== Proteins co-purifying with P44L mutant HA-tagged N-MYC from human HEK293 cells ==

MYCN encodes N-MYC, a transcription factor that acts together with MAX. The P44L substitution lies in its transactivation domain and recurs in Wilms tumour, where it is linked to a higher risk of relapse. Although it is predicted to be damaging, in this study it did not change N-MYC's transcriptional activation, protein stability or interaction partners. HEK293 cells carrying a doxycycline-inducible, HA-tagged P44L N-MYC were induced, and the tagged protein was pulled down with anti-HA beads. These were compared with anti-HA pull-downs from cells without the bait.

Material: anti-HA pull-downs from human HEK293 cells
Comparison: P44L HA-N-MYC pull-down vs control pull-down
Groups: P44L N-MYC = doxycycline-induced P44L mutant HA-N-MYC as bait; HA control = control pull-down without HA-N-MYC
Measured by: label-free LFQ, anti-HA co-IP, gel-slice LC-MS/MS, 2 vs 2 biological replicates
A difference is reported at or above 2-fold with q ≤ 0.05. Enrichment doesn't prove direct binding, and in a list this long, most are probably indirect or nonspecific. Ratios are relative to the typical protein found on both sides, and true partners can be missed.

Of 1846 proteins tested, 185 were enriched.

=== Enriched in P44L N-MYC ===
Growth arrest-specific protein 1 (GAS1) [P54826] | 57×
DNA methyltransferase 1-associated protein 1 (DMAP1) [Q9NPF5] | 54×
RNA-binding protein RO60 (RO60) [P10155] | 15×
Protein HIRA (HIRA) [P54198] | 13×
Vacuolar protein sorting-associated protein 72 homolog (VPS72) [Q15906] | 11×
Clathrin light chain B (CLTB) [P09497] | 10×
AP-2 complex subunit alpha-1 (AP2A1) [O95782] | 9.7×
A-kinase anchor protein 8-like (AKAP8L) [Q9ULX6] | 8×
Actin-like protein 6A (ACTL6A) [O96019] | 7.8×
Phosphatidylinositol 4-phosphate 3-kinase C2 domain-containing subunit alpha (PIK3C2A) [O00443] | 7.7×
RuvB-like 2 (RUVBL2) [Q9Y230] | 7.6×
Centrosomal protein of 72 kDa (CEP72) [Q9P209] | 7.6×
RuvB-like 1 (RUVBL1) [Q9Y265] | 7.4×
Elongation factor Tu, mitochondrial (TUFM) [P49411] | 7.1×
Zinc finger CCCH-type antiviral protein 1 (ZC3HAV1) [Q7Z2W4] | 6.9×
Cation-independent mannose-6-phosphate receptor (IGF2R) [P11717] | 6.8×
Integrator complex subunit 1 (INTS1) [Q8N201] | 6.3×
Nibrin (NBN) [O60934] | 5.5×
Rabankyrin-5 (ANKFY1) [Q9P2R3] | 5.3×
Zinc finger MYM-type protein 2 (ZMYM2) [Q9UBW7] | 5.3×
Unconventional myosin-X (MYO10) [Q9HD67] | 5.1×
AP-2 complex subunit mu (AP2M1) [Q96CW1] | 5×
Complement decay-accelerating factor (CD55) [P08174] | 4.9×
Centrosomal protein CCDC61 (CCDC61) [Q9Y6R9] | 4.9×
Actin filament-associated protein 1-like 1 (AFAP1L1) [Q8TED9] | 4.9×
Raftlin (RFTN1) [Q14699] | 4.7×
Zinc finger protein 771 (ZNF771) [Q7L3S4] | 4.7×
Clathrin light chain A (CLTA) [P09496] | 4.7×
Translation initiation factor eIF2B subunit epsilon (EIF2B5) [Q13144] | 4.4×
Keratin, type I cytoskeletal 18 (KRT18) [P05783] | 4.4×
Gap junction alpha-1 protein (GJA1) [P17302] | 3.9×
Nuclear pore complex protein Nup85 (NUP85) [Q9BW27] | 3.9×
Myc-associated zinc finger protein (MAZ) [P56270] | 3.8×
Importin subunit alpha-5 (KPNA1) [P52294] | 3.6×
Arginine and glutamate-rich protein 1 (ARGLU1) [Q9NWB6] | 3.6×
Histone H1.3 (H1-3) [P16402] | 3.6×
BTB/POZ domain-containing adapter for CUL3-mediated RhoA degradation protein 3 (KCTD10) [Q9H3F6] | 3.5×
DDB1- and CUL4-associated factor 7 (DCAF7) [P61962] | 3.5×
Melanotransferrin (MELTF) [P08582] | 3.4×
ATP-dependent RNA helicase DHX8 (DHX8) [Q14562] | 3.4×
Probable ribosome biogenesis protein RLP24 (RSL24D1) [Q9UHA3] | 3.4×
Importin-9 (IPO9) [Q96P70] | 3.4×
Endoribonuclease Dicer (DICER1) [Q9UPY3] | 3.4×
Microtubule-associated protein 1B (MAP1B) [P46821] | 3.3×
Cellular tumor antigen p53 (TP53) [P04637] | 3.3×
ATPase family gene 2 protein homolog B (AFG2B) [Q9BVQ7] | 3.2×
R3H domain-containing protein 4 (R3HDM4) [Q96D70] | 3.1×
Double-strand break repair protein MRE11 (MRE11) [P49959] | 3.1×
Unconventional myosin-Ie (MYO1E) [Q12965] | 3×
Telomere length regulation protein TEL2 homolog (TELO2) [Q9Y4R8] | 3×
TBC1 domain family member 15 (TBC1D15) [Q8TC07] | 2.9×
E3 ubiquitin-protein ligase HECTD1 (HECTD1) [Q9ULT8] | 2.9×
ATP-dependent RNA helicase DDX42 (DDX42) [Q86XP3] | 2.9×
Brain acid soluble protein 1 (BASP1) [P80723] | 2.8×
Lysine--tRNA ligase (KARS1) [Q15046] | 2.8×
Structure-specific endonuclease subunit MUS81 (MUS81) [Q96NY9] | 2.8×
Kinesin-like protein KIF11 (KIF11) [P52732] | 2.8×
Pachytene checkpoint protein 2 homolog (TRIP13) [Q15645] | 2.8×
Clathrin interactor 1 (CLINT1) [Q14677] | 2.7×
Translation initiation factor eIF2B subunit alpha (EIF2B1) [Q14232] | 2.7×
Non-structural maintenance of chromosomes element 3 homolog (NSMCE3) [Q96MG7] | 2.7×
Insulin-like growth factor 2 mRNA-binding protein 2 (IGF2BP2) [Q9Y6M1] | 2.7×
Interferon-related developmental regulator 1 (IFRD1) [O00458] | 2.7×
A-kinase anchor protein 8 (AKAP8) [O43823] | 2.6×
Cadherin-2 (CDH2) [P19022] | 2.6×
Nucleoporin NUP35 (NUP35) [Q8NFH5] | 2.6×
Reticulon-4 (RTN4) [Q9NQC3] | 2.6×
Condensin-2 complex subunit D3 (NCAPD3) [P42695] | 2.6×
Clathrin heavy chain 1 (CLTC) [Q00610] | 2.5×
Protein disulfide-isomerase A3 (PDIA3) [P30101] | 2.5×
Importin-7 (IPO7) [O95373] | 2.5×
Voltage-dependent calcium channel subunit alpha-2/delta-1 (CACNA2D1) [P54289] | 2.5×
Large ribosomal subunit protein uL11m (MRPL11) [Q9Y3B7] | 2.5×
Coatomer subunit gamma-1 (COPG1) [Q9Y678] | 2.4×
Electrogenic aspartate/glutamate antiporter SLC25A13, mitochondrial (SLC25A13) [Q9UJS0] | 2.4×
Casein kinase II subunit beta (CSNK2B) [P67870] | 2.4×
Protein CMSS1 (CMSS1) [Q9BQ75] | 2.4×
DnaJ homolog subfamily C member 10 (DNAJC10) [Q8IXB1] | 2.4×
Histone H1.10 (H1-10) [Q92522] | 2.4×
Terminal nucleotidyltransferase 4B (TENT4B) [Q8NDF8] | 2.3×
Rho-related GTP-binding protein RhoB (RHOB) [P62745] | 2.3×
CD2 antigen cytoplasmic tail-binding protein 2 (CD2BP2) [O95400] | 2.3×
Phosphatidylglycerophosphatase and protein-tyrosine phosphatase 1 (PTPMT1) [Q8WUK0] | 2.3×
SPRY domain-containing protein 7 (SPRYD7) [Q5W111] | 2.3×
Tuftelin-interacting protein 11 (TFIP11) [Q9UBB9] | 2.3×
Major prion protein (PRNP) [P04156] | 2.3×
General transcription factor 3C polypeptide 1 (GTF3C1) [Q12789] | 2.3×
Neuralized-like protein 4 (NEURL4) [Q96JN8] | 2.3×
Coronin-2B (CORO2B) [Q9UQ03] | 2.3×
Splicing factor 3A subunit 2 (SF3A2) [Q15428] | 2.3×
Large neutral amino acids transporter small subunit 1 (SLC7A5) [Q01650] | 2.3×
Tropomodulin-1 (TMOD1) [P28289] | 2.3×
Catenin alpha-1 (CTNNA1) [P35221] | 2.2×
Aurora kinase B (AURKB) [Q96GD4] | 2.2×
Mitochondrial import inner membrane translocase subunit TIM50 (TIMM50) [Q3ZCQ8] | 2.2×
Activator of basal transcription 1 (ABT1) [Q9ULW3] | 2.2×
Peroxisomal biogenesis factor 19 (PEX19) [P40855] | 2.2×
Kinesin-like protein KIF14 (KIF14) [Q15058] | 2.2×
AP-2 complex subunit sigma (AP2S1) [P53680] | 2.1×
Replication factor C subunit 2 (RFC2) [P35250] | 2.1×
Fanconi anemia group I protein (FANCI) [Q9NVI1] | 2.1×
Desmocollin-2 (DSC2) [Q02487] | 2.1×
Afadin (AFDN) [P55196] | 2.1×
Spindle and centriole-associated protein 1 (SPICE1) [Q8N0Z3] | 2.1×
General transcription factor 3C polypeptide 3 (GTF3C3) [Q9Y5Q9] | 2.1×
RRP15-like protein (RRP15) [Q9Y3B9] | 2.1×
Fibronectin type-III domain-containing protein 3A (FNDC3A) [Q9Y2H6] | 2.1×
Putative RNA-binding protein Luc7-like 2 (LUC7L2/FMC1) [Q9Y383] | 2×
Centrin-3 (CETN3) [O15182] | 2×
26S proteasome non-ATPase regulatory subunit 1 (PSMD1) [Q99460] | 2×
Protein mago nashi homolog 2 (MAGOHB) [Q96A72] | 2×
Translation initiation factor eIF2B subunit gamma (EIF2B3) [Q9NR50] | 2×
Myristoylated alanine-rich C-kinase substrate (MARCKS) [P29966] | 2×

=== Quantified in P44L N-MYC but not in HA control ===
N-myc proto-oncogene protein (MYCN) [P04198] | 2/2 replicates
Autophagy-related protein 13 (ATG13) [O75143] | 2/2 replicates
Protein max (MAX) [P61244] | 2/2 replicates
Bromodomain-containing protein 8 (BRD8) [Q9H0E9] | 2/2 replicates
Segment polarity protein dishevelled homolog DVL-2 (DVL2) [O14641] | 2/2 replicates
Enhancer of polycomb homolog 1 (EPC1) [Q9H2F5] | 2/2 replicates
Enhancer of polycomb homolog 2 (EPC2) [Q52LR7] | 2/2 replicates
Krueppel-like factor 4 (KLF4) [O43474] | 2/2 replicates
CDGSH iron-sulfur domain-containing protein 3, mitochondrial (CISD3) [P0C7P0] | 2/2 replicates
MAX gene-associated protein (MGA) [Q8IWI9] | 2/2 replicates
YEATS domain-containing protein 4 (YEATS4) [O95619] | 2/2 replicates
Histone acetyltransferase KAT5 (KAT5) [Q92993] | 2/2 replicates
Insulin receptor substrate 2 (IRS2) [Q9Y4H2] | 2/2 replicates
EH domain-containing protein 4 (EHD4) [Q9H223] | 2/2 replicates
Keratin, type II cytoskeletal 8 (KRT8) [P05787] | 2/2 replicates
MBT domain-containing protein 1 (MBTD1) [Q05BQ5] | 2/2 replicates
Juxtaposed with another zinc finger protein 1 (JAZF1) [Q86VZ6] | 2/2 replicates
Pyrroline-5-carboxylate reductase 2 (PYCR2) [Q96C36] | 2/2 replicates
AP-2 complex subunit alpha-2 (AP2A2) [O94973] | 2/2 replicates
Forkhead box protein K1 (FOXK1) [P85037] | 2/2 replicates
Box C/D snoRNA protein 1 (ZNHIT6) [Q9NWK9] | 2/2 replicates
Aminoacyl tRNA synthase complex-interacting multifunctional protein 1 (AIMP1) [Q12904] | 2/2 replicates
Disabled homolog 2 (DAB2) [P98082] | 2/2 replicates
Tetratricopeptide repeat protein 28 (TTC28) [Q96AY4] | 2/2 replicates
Mediator of DNA damage checkpoint protein 1 (MDC1) [Q14676] | 2/2 replicates
Nucleosome-remodeling factor subunit BPTF (BPTF) [Q12830] | 2/2 replicates
Nucleoporin Nup43 (NUP43) [Q8NFH3] | 2/2 replicates
WD repeat-containing protein 74 (WDR74) [Q6RFH5] | 2/2 replicates
Acetyl-CoA acetyltransferase, mitochondrial (ACAT1) [P24752] | 2/2 replicates
Sorting nexin-9 (SNX9) [Q9Y5X1] | 2/2 replicates
C-terminal-binding protein 2 (CTBP2) [P56545] | 2/2 replicates
YEATS domain-containing protein 2 (YEATS2) [Q9ULM3] | 2/2 replicates
Serine hydroxymethyltransferase, mitochondrial (SHMT2) [P34897] | 2/2 replicates
RalBP1-associated Eps domain-containing protein 1 (REPS1) [Q96D71] | 2/2 replicates
E3 ubiquitin-protein ligase Hakai (CBLL1) [Q75N03] | 2/2 replicates
Cyclin-dependent kinase 11A (CDK11A/CDK11B) [Q9UQ88] | 2/2 replicates
Dual specificity tyrosine-phosphorylation-regulated kinase 1A (DYRK1A) [Q13627] | 2/2 replicates
26S proteasome non-ATPase regulatory subunit 13 (PSMD13) [Q9UNM6] | 2/2 replicates
Lipolysis-stimulated lipoprotein receptor (LSR) [Q86X29] | 2/2 replicates
Huntingtin-interacting protein 1 (HIP1) [O00291] | 2/2 replicates
Chromatin modification-related protein MEAF6 (MEAF6) [Q9HAF1] | 2/2 replicates
Cytoskeleton-associated protein 2 (CKAP2) [Q8WWK9] | 2/2 replicates
Protein argonaute-1 (AGO1) [Q9UL18] | 2/2 replicates
Bromodomain-containing protein 9 (BRD9) [Q9H8M2] | 2/2 replicates
Ankyrin-2 (ANK2) [Q01484] | 2/2 replicates
Probable fibrosin-1 (FBRS) [Q9HAH7] | 2/2 replicates
Leukocyte surface antigen CD47 (CD47) [Q08722] | 2/2 replicates
GTPase Era, mitochondrial (ERAL1) [O75616] | 2/2 replicates
Pyruvate dehydrogenase E1 component subunit beta, mitochondrial (PDHB) [P11177] | 2/2 replicates
Mortality factor 4-like protein 1 (MORF4L1) [Q9UBU8] | 2/2 replicates
IQ calmodulin-binding motif-containing protein 1 (IQCB1) [Q15051] | 2/2 replicates
GATOR2 complex protein WDR59 (WDR59) [Q6PJI9] | 2/2 replicates
Zinc finger protein Pegasus (IKZF5) [Q9H5V7] | 2/2 replicates
MRG/MORF4L-binding protein (MRGBP) [Q9NV56] | 2/2 replicates
Granule associated Rac and RHOG effector protein 1 (GARRE1) [O15063] | 2/2 replicates
Epsin-1 (EPN1) [Q9Y6I3] | 2/2 replicates
Centrosomal protein 20 (CEP20) [Q96NB1] | 2/2 replicates
F-box/WD repeat-containing protein 7 (FBXW7) [Q969H0] | 2/2 replicates
Schlafen family member 11 (SLFN11) [Q7Z7L1] | 2/2 replicates
Protein CIP2A (CIP2A) [Q8TCG1] | 2/2 replicates
WASH complex subunit 2A (WASHC2A/WASHC2C) [Q641Q2] | 2/2 replicates
Paired amphipathic helix protein Sin3a (SIN3A) [Q96ST3] | 2/2 replicates
C-Jun-amino-terminal kinase-interacting protein 4 (SPAG9) [O60271] | 2/2 replicates
Ubiquitin carboxyl-terminal hydrolase 11 (USP11) [P51784] | 2/2 replicates
Anthrax toxin receptor 1 (ANTXR1) [Q9H6X2] | 2/2 replicates
Microspherule protein 1 (MCRS1) [Q96EZ8] | 2/2 replicates
E3 ubiquitin-protein ligase RING2 (RNF2) [Q99496] | 2/2 replicates
Death-inducer obliterator 1 (DIDO1) [Q9BTC0] | 2/2 replicates
Charged multivesicular body protein 5 (CHMP5) [Q9NZZ3] | 2/2 replicates
Vacuolar protein sorting-associated protein 35 (VPS35) [Q96QK1] | 2/2 replicates
Fascin (FSCN1) [Q16658] | 2/2 replicates
TAF6-like RNA polymerase II p300/CBP-associated factor-associated factor 65 kDa subunit 6L (TAF6L) [Q9Y6J9] | 2/2 replicates

Alongside the bait, MAX and MGA, the captured proteins include many components of the TIP60/NuA4 acetyltransferase and chromatin-remodelling machinery (KAT5, EPC1, EPC2, DMAP1, BRD8, VPS72, YEATS4, ACTL6A, RUVBL1, RUVBL2), and YEATS2 was also captured. Clathrin adaptor components (AP2A1, AP2M1, CLTB) are also enriched and may reflect less specific binding. The bait was overexpressed, so enrichment does not prove direct interaction.